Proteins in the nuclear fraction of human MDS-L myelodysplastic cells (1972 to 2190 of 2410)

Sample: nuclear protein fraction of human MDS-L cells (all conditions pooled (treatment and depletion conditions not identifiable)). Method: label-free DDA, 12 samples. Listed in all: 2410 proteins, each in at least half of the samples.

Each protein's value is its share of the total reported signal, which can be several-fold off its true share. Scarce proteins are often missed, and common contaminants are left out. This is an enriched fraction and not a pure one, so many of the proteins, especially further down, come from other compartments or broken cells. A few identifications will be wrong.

ZW10 | 46 ppm, detected in 11 of 12, usual location: cytoplasm and endoplasmic reticulum
GLOD4 | 46 ppm, detected in 9 of 12, usual location: mitochondrion
EML3 | 46 ppm, detected in 11 of 12, usual location: cytoplasm and cytoskeleton
SYF2 | 46 ppm, detected in 9 of 12, usual location: nucleus
PRKAR2B | 46 ppm, usual location: cytoplasm and cell membrane
HDHD2 | 45 ppm, detected in 11 of 12
EIF2B2 | 45 ppm, detected in 11 of 12, usual location: cytoplasm and cytosol
NUP85 | 45 ppm, detected in 8 of 12, usual location: nucleus and nuclear pore complex
CTDP1 | 45 ppm, detected in 8 of 12, usual location: nucleus and cytoplasm
PPIL4 | 45 ppm, detected in 10 of 12, usual location: nucleus
ZNG1B/ZNG1A/ZNG1E/… | 45 ppm, detected in 10 of 12, usual location: nucleus
HLA-B | 45 ppm, detected in 8 of 12, usual location: cell membrane and endoplasmic reticulum
TUBGCP2 | 45 ppm, detected in 11 of 12, usual location: cytoplasm and cytoskeleton
DCTN4 | 45 ppm, detected in 8 of 12, usual location: cytoplasm and cytoskeleton
RFC4 | 45 ppm, usual location: nucleus
SUPV3L1 | 45 ppm, detected in 11 of 12, usual location: nucleus and mitochondrion
PCIF1 | 45 ppm, detected in 11 of 12, usual location: nucleus
PLEC | 44 ppm, detected in 9 of 12, usual location: cytoplasm and cytoskeleton
PC | 44 ppm, usual location: mitochondrion
MORF4L1 | 44 ppm, detected in 11 of 12, usual location: nucleus
ANPEP | 44 ppm, usual location: cell membrane
SNTB1 | 44 ppm, detected in 8 of 12, usual location: cell membrane and sarcolemma
SREK1 | 44 ppm, detected in 10 of 12, usual location: nucleus
CMBL | 44 ppm, detected in 9 of 12, usual location: cytoplasm and cytosol
PAF1 | 44 ppm, detected in 10 of 12, usual location: nucleus
FDXR | 44 ppm, detected in 9 of 12, usual location: mitochondrion
RUVBL2 | 44 ppm, detected in 10 of 12, usual location: nucleus and nucleoplasm
BDH1 | 44 ppm, detected in 10 of 12, usual location: mitochondrion
RSRC2 | 44 ppm
RACGAP1 | 43 ppm, detected in 11 of 12, usual location: nucleus and cytoplasm
FNTA | 43 ppm
AGMAT | 43 ppm, detected in 7 of 12, usual location: mitochondrion
COPS4 | 43 ppm, detected in 10 of 12, usual location: cytoplasm and nucleus
PHF3 | 43 ppm
NAGK | 43 ppm, detected in 11 of 12
PPP1R10 | 43 ppm, detected in 11 of 12, usual location: nucleus and chromosome
PIGS | 43 ppm, usual location: endoplasmic reticulum
SRPK2 | 43 ppm, detected in 8 of 12, usual location: cytoplasm and nucleus
KEAP1 | 43 ppm, detected in 6 of 12, usual location: cytoplasm and nucleus
SMC6 | 43 ppm, detected in 10 of 12, usual location: nucleus and chromosome
FCHSD2 | 43 ppm, detected in 8 of 12, usual location: cytoplasm and cell junction
PICALM | 43 ppm, usual location: cell membrane and membrane
CYB561D2 | 43 ppm, detected in 10 of 12, usual location: endoplasmic reticulum and cytoplasmic vesicle membrane
INTS13 | 43 ppm, detected in 7 of 12, usual location: nucleus and cytoplasm
ZRANB2 | 42 ppm, detected in 9 of 12, usual location: nucleus
RIOX1 | 42 ppm, detected in 11 of 12, usual location: nucleus and nucleolus
TMEM209 | 42 ppm, detected in 11 of 12, usual location: membrane and nucleus
DBR1 | 42 ppm, detected in 9 of 12, usual location: nucleus
GOLGA3 | 42 ppm, detected in 8 of 12, usual location: cytoplasm and Golgi
SRP19 | 42 ppm, usual location: cytoplasm and nucleus
NOP2 | 42 ppm, detected in 8 of 12, usual location: nucleus and nucleolus
SRP54 | 42 ppm, usual location: nucleus and cytoplasm
PCCA | 42 ppm, detected in 11 of 12, usual location: mitochondrion
DHX16 | 42 ppm, detected in 10 of 12, usual location: nucleus and nucleoplasm
PPP3CA | 42 ppm, usual location: cytoplasm and cell membrane
DOK1 | 42 ppm, detected in 9 of 12, usual location: cytoplasm and nucleus
UTP3 | 42 ppm, detected in 11 of 12, usual location: nucleus and nucleolus
WIPI2 | 42 ppm, detected in 9 of 12, usual location: preautophagosomal structure membrane
BTAF1 | 41 ppm, detected in 7 of 12, usual location: nucleus
BLVRB | 41 ppm, detected in 8 of 12, usual location: cytoplasm
TOP2B | 41 ppm, detected in 11 of 12, usual location: nucleus and nucleolus
ALKBH5 | 41 ppm, detected in 9 of 12, usual location: nucleus
NUDT3 | 41 ppm, detected in 6 of 12, usual location: cytoplasm and nucleus
ARPC3 | 41 ppm, usual location: cytoplasm and cytoskeleton
STK3 | 41 ppm, detected in 10 of 12, usual location: cytoplasm and nucleus
KIF4A | 41 ppm, detected in 10 of 12, usual location: nucleus and cytoplasm
INPPL1 | 41 ppm, usual location: cytoplasm and cytosol
ZNF281 | 41 ppm, usual location: nucleus
DIDO1 | 41 ppm, detected in 9 of 12, usual location: cytoplasm and nucleus
TM9SF3 | 41 ppm, detected in 9 of 12, usual location: membrane
MAGED2 | 40 ppm, detected in 11 of 12
PNKD | 40 ppm, detected in 7 of 12, usual location: cell membrane and mitochondrion
CLIP2 | 40 ppm, detected in 9 of 12, usual location: cytoplasm and cytoskeleton
RPIA | 40 ppm, detected in 7 of 12
CBX5 | 40 ppm, detected in 10 of 12, usual location: nucleus and chromosome
RAD23A | 40 ppm, detected in 7 of 12, usual location: nucleus
CFDP1 | 40 ppm, detected in 6 of 12, usual location: chromosome and centromere
LSM8 | 40 ppm, detected in 8 of 12, usual location: nucleus
PCF11 | 40 ppm, detected in 10 of 12, usual location: nucleus
TXLNG | 40 ppm, detected in 8 of 12, usual location: nucleus and cytoplasm
HSPB1 | 40 ppm, detected in 9 of 12, usual location: cytoplasm and nucleus
ARL3 | 39 ppm, detected in 11 of 12, usual location: Golgi and cytoplasm
MRPS6 | 39 ppm, detected in 6 of 12, usual location: mitochondrion
CLCC1 | 39 ppm, detected in 8 of 12, usual location: endoplasmic reticulum
CUL2 | 39 ppm, detected in 11 of 12, usual location: nucleus
KRI1 | 39 ppm, detected in 11 of 12
SLC12A6 | 39 ppm, usual location: cell membrane and basolateral cell membrane
TOR1AIP2 | 39 ppm, detected in 8 of 12, usual location: endoplasmic reticulum and nucleus
RASGRP2 | 39 ppm, detected in 10 of 12, usual location: cytoplasm and cytosol
UBE2G1 | 39 ppm, detected in 7 of 12
ACBD3 | 39 ppm, detected in 11 of 12, usual location: Golgi and mitochondrion
YKT6 | 39 ppm, detected in 10 of 12, usual location: cytoplasm and cytosol
SARDH | 39 ppm, detected in 10 of 12, usual location: mitochondrion
DHRS7 | 39 ppm, detected in 10 of 12, usual location: endoplasmic reticulum
ERMP1 | 39 ppm, usual location: endoplasmic reticulum
CDC40 | 39 ppm, detected in 10 of 12, usual location: nucleus
TMED1 | 39 ppm, detected in 9 of 12, usual location: cell membrane and endoplasmic reticulum
SCYL1 | 39 ppm, detected in 9 of 12, usual location: cytoplasm and cytoskeleton
AGL | 39 ppm, detected in 9 of 12, usual location: cytoplasm
TNS3 | 39 ppm, detected in 10 of 12, usual location: cell junction and focal adhesion
UNK | 38 ppm, detected in 10 of 12, usual location: cytoplasm
RRP7A | 38 ppm, detected in 9 of 12, usual location: nucleus and nucleolus
AGO2 | 38 ppm, detected in 9 of 12, usual location: cytoplasm and p-body
AP1G1 | 38 ppm, usual location: Golgi and cytoplasmic vesicle
BMS1 | 38 ppm, detected in 11 of 12, usual location: nucleus and nucleolus
MRPL4 | 38 ppm, detected in 9 of 12, usual location: mitochondrion
RBM28 | 38 ppm, usual location: nucleus and nucleolus
PPP1R12A | 38 ppm, usual location: cytoplasm and cytoskeleton
USP15 | 38 ppm, usual location: cytoplasm and nucleus
GAPVD1 | 38 ppm, detected in 7 of 12, usual location: membrane and endosome
SUZ12 | 38 ppm, detected in 10 of 12, usual location: nucleus
DNM1L | 37 ppm, usual location: cytoplasm and cytosol
RNF40 | 37 ppm, detected in 8 of 12, usual location: nucleus
MRPS2 | 37 ppm, detected in 8 of 12, usual location: mitochondrion
GSK3A | 37 ppm
LARP7 | 37 ppm, detected in 6 of 12, usual location: nucleus and nucleoplasm
RNF213 | 37 ppm, usual location: cytoplasm and cytosol
RFX1 | 37 ppm, detected in 8 of 12, usual location: nucleus
NOL11 | 37 ppm, detected in 6 of 12, usual location: nucleus and nucleolus
NDUFAB1 | 37 ppm, detected in 9 of 12, usual location: mitochondrion
NUP37 | 37 ppm, detected in 8 of 12, usual location: chromosome and centromere
PLA2G4A | 37 ppm, detected in 9 of 12, usual location: cytoplasm and Golgi
MTMR3 | 37 ppm, detected in 11 of 12, usual location: cytoplasm and cytosol
STX18 | 37 ppm, usual location: endoplasmic reticulum and Golgi
ARHGAP45 | 37 ppm, detected in 8 of 12, usual location: cytoplasm and cell projection
LACTB | 36 ppm, detected in 8 of 12, usual location: mitochondrion
INTS3 | 36 ppm, usual location: nucleus and cytoplasm
NXF1 | 36 ppm, detected in 9 of 12, usual location: nucleus and nucleoplasm
VPS35L | 36 ppm, detected in 9 of 12, usual location: membrane and endosome
SPEN | 36 ppm, detected in 8 of 12, usual location: nucleus
ACOT8 | 36 ppm, detected in 6 of 12, usual location: peroxisome
UBE4A | 36 ppm, detected in 10 of 12, usual location: cytoplasm
TTC4 | 36 ppm, detected in 9 of 12, usual location: nucleus and nucleoplasm
CHD3 | 36 ppm, detected in 10 of 12, usual location: nucleus and pml body
ENOPH1 | 36 ppm, detected in 11 of 12, usual location: cytoplasm and nucleus
CD7 | 36 ppm, detected in 6 of 12, usual location: membrane
GMNN | 36 ppm, detected in 6 of 12, usual location: cytoplasm and nucleus
LARP4 | 36 ppm, detected in 9 of 12, usual location: cytoplasm and stress granule
EVL | 36 ppm, usual location: cytoplasm and cytoskeleton
GTF2F1 | 36 ppm, usual location: nucleus
CRKL | 35 ppm, detected in 11 of 12
HSPA14 | 35 ppm, detected in 9 of 12, usual location: cytoplasm and cytosol
PSME3IP1 | 35 ppm, detected in 7 of 12, usual location: nucleus
ATP6V1G1 | 35 ppm, usual location: apical cell membrane
COA4 | 35 ppm, detected in 7 of 12, usual location: mitochondrion
OS9 | 35 ppm, detected in 11 of 12, usual location: endoplasmic reticulum
PFDN6 | 35 ppm, detected in 10 of 12
HEATR1 | 35 ppm, usual location: nucleus and nucleolus
POLR3A | 35 ppm, usual location: nucleus and cytoplasm
KRR1 | 35 ppm, detected in 6 of 12, usual location: nucleus and nucleolus
SUGP1 | 35 ppm, detected in 7 of 12, usual location: nucleus
DAXX | 35 ppm, detected in 8 of 12, usual location: cytoplasm and nucleus
ATP1B1 | 35 ppm, detected in 7 of 12, usual location: cell membrane and apical cell membrane
C15orf39 | 35 ppm, detected in 6 of 12
DDX28 | 35 ppm, detected in 11 of 12, usual location: nucleus and mitochondrion
PGM2L1 | 35 ppm, detected in 11 of 12, usual location: cytoplasm and cytosol
POLR2H | 35 ppm, detected in 11 of 12, usual location: nucleus and nucleolus
PFDN5 | 34 ppm, usual location: nucleus and cytoplasm
CHML | 34 ppm, detected in 9 of 12, usual location: cytoplasm and cytosol
LNPEP | 34 ppm, detected in 9 of 12, usual location: cell membrane and secreted
GOLGA8Q/GOLGA8R/GOLGA8N/… | 34 ppm, detected in 7 of 12
CXXC1 | 34 ppm, detected in 8 of 12, usual location: nucleus
SNRPA1 | 34 ppm, usual location: nucleus
MED14 | 34 ppm, detected in 8 of 12, usual location: nucleus
CRLF3 | 34 ppm, detected in 7 of 12, usual location: cytoplasm
SAR1A | 34 ppm, usual location: endoplasmic reticulum and Golgi
ERAP1 | 34 ppm, usual location: endoplasmic reticulum
DDX54 | 34 ppm, detected in 9 of 12, usual location: nucleus and nucleolus
KDM3B | 34 ppm, detected in 9 of 12, usual location: nucleus
EMD | 34 ppm, detected in 6 of 12, usual location: nucleus
BABAM1 | 34 ppm, detected in 7 of 12, usual location: cytoplasm and nucleus
FAM114A2 | 34 ppm, detected in 11 of 12
PHB2 | 34 ppm, detected in 9 of 12, usual location: mitochondrion and cytoplasm
TCF12 | 33 ppm, detected in 7 of 12, usual location: nucleus
RECQL | 33 ppm, usual location: nucleus
NOP9 | 33 ppm, detected in 11 of 12
ECHDC1 | 33 ppm, detected in 11 of 12, usual location: cytoplasm and cytosol
RLIG1 | 33 ppm, detected in 9 of 12
DTD1 | 33 ppm, detected in 8 of 12, usual location: nucleus and cytoplasm
ACP1 | 33 ppm, detected in 11 of 12, usual location: cytoplasm
THEM6 | 33 ppm, detected in 11 of 12, usual location: secreted
UTP4 | 33 ppm, usual location: nucleus and nucleolus
CPSF3 | 33 ppm, usual location: nucleus
TOM1 | 32 ppm, detected in 10 of 12, usual location: cytoplasm and endosome membrane
ATIC | 32 ppm, detected in 7 of 12, usual location: cytoplasm and cytosol
ATP1A3/ATP1A2 | 32 ppm, detected in 6 of 12, usual location: cell membrane
SETD3 | 32 ppm, detected in 10 of 12, usual location: cytoplasm and nucleus
UBR7 | 32 ppm, detected in 7 of 12
RAB3GAP2 | 32 ppm, detected in 10 of 12, usual location: cytoplasm and endoplasmic reticulum
PTPN2 | 32 ppm, detected in 8 of 12, usual location: endoplasmic reticulum and nucleus
IMPDH1 | 32 ppm, detected in 8 of 12, usual location: cytoplasm and nucleus
PCM1 | 32 ppm, detected in 6 of 12, usual location: cytoplasm and cytoskeleton
PPP6R2 | 31 ppm, detected in 10 of 12, usual location: cytoplasm
EBNA1BP2 | 31 ppm, detected in 9 of 12, usual location: nucleus and nucleolus
RNGTT | 31 ppm, detected in 8 of 12, usual location: nucleus
ANKRD17 | 31 ppm, usual location: cytoplasm and nucleus
SLC4A1AP | 31 ppm, detected in 10 of 12, usual location: nucleus and cytoplasm
TTI2 | 31 ppm, detected in 7 of 12
GTF2B | 31 ppm, detected in 10 of 12, usual location: nucleus and chromosome
MTPAP | 31 ppm, detected in 6 of 12, usual location: cytoplasm and mitochondrion
ZNF609 | 31 ppm, detected in 7 of 12, usual location: nucleus
FRYL | 31 ppm, detected in 9 of 12
ZHX1 | 31 ppm, detected in 6 of 12, usual location: nucleus
OXSR1 | 30 ppm, detected in 7 of 12, usual location: cytoplasm
PIK3CD | 30 ppm, usual location: cytoplasm
ZNF33B/ZNF33A/ZNF391/… | 30 ppm, detected in 11 of 12, usual location: nucleus
UTRN | 30 ppm, detected in 11 of 12, usual location: postsynaptic cell membrane and cytoplasm
CASS4 | 30 ppm, detected in 9 of 12, usual location: cytoplasm and cytoskeleton
UBE2S | 30 ppm, detected in 8 of 12
MOB4 | 30 ppm, detected in 8 of 12, usual location: cytoplasm and perinuclear region
CHTF18 | 30 ppm, detected in 9 of 12, usual location: nucleus
SIRT2 | 30 ppm, detected in 6 of 12, usual location: nucleus and cytoplasm
VPS37B | 29 ppm, detected in 7 of 12, usual location: late endosome membrane
COPZ1 | 29 ppm, detected in 7 of 12, usual location: cytoplasm and Golgi
PLCB3 | 29 ppm, detected in 11 of 12, usual location: cytoplasm and membrane
CASP2 | 29 ppm, detected in 11 of 12
GOLIM4 | 29 ppm, detected in 8 of 12, usual location: Golgi and endosome membrane
UBXN7 | 29 ppm, detected in 8 of 12, usual location: nucleus
PDCD6 | 29 ppm, detected in 8 of 12, usual location: endoplasmic reticulum and cytoplasmic vesicle